ATP6AP2 ATPase H(+)-transporting lysosomal accessory protein 2 in Gallus gallus

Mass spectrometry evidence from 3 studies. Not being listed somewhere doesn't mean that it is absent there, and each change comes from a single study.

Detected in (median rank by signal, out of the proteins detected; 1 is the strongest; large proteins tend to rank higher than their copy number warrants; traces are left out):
• brain  rank 1800 of 6300 (1 study)
• DT40 cells  rank 2800 of 6100 (1 study)

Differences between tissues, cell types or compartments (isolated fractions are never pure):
• Gallus gallus embryo cells; migrasomes (collagen) vs cell body: 3.1× higher (n=3)
• Gallus gallus embryo cells; migrasomes (trypsin) vs cell body: 2.3× higher (n=2)